**VIT_00s0373g00040, malate dehydrogenase in Vitis vinifera [F6HJJ4]**

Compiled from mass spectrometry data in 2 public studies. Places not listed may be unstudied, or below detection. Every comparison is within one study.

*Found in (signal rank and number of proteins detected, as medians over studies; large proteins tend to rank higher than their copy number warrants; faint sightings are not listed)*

  leaf; no. 1000 of 2900 (1 study)
  leaf (Vitis vinifera with Grapevine red blotch virus); no. 1000 of 3000 (1 study)
  berry skin; no. 640 of 1000 (1 study)
  young leaf; no. 990 of 2400 (1 study)
  berry skin (Vitis vinifera with Vitis berlandieri with Vitis riparia); no. 680 of 1000 (1 study)
  young leaf (Vitis vinifera with Grapevine red blotch virus); no. 1100 of 2400 (1 study)
  leaf petiole (Vitis vinifera with Grapevine red blotch virus); no. 2100 of 4000 (1 study)
  leaf petiole; no. 2700 of 3900 (1 study)